Canis lupus SEC11A (Signal peptidase complex catalytic subunit SEC11A)

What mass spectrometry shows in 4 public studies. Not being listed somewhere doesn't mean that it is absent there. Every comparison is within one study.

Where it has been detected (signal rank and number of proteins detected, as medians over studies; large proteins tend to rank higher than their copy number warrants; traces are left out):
  endothelial colony-forming cells; no. 940 of 7200 (1 study)
  mammary tumor; no. 650 of 2000 (1 study)
  SI-6 cells (Canis lupus familiaris with Influenza A virus); no. 920 of 1300 (1 study)

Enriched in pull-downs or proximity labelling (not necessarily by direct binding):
  claudin 1 pull-down vs GFP alone [anti-GFP pull-downs from MDCK-C7 cells expressing tagged human claudins or GFP]: 2.2× (n=4)
  claudin 14 pull-down vs GFP alone [anti-GFP pull-downs from MDCK-C7 cells expressing tagged human claudins or GFP]: 3.4× (n=4)
  claudin 15 pull-down vs GFP alone [anti-GFP pull-downs from MDCK-C7 cells expressing tagged human claudins or GFP]: 3.1× (n=4)
  claudin 18.1 pull-down vs GFP alone [anti-GFP pull-downs from MDCK-C7 cells expressing tagged human claudins or GFP]: 4.2× (n=4); this study has 5 more such comparisons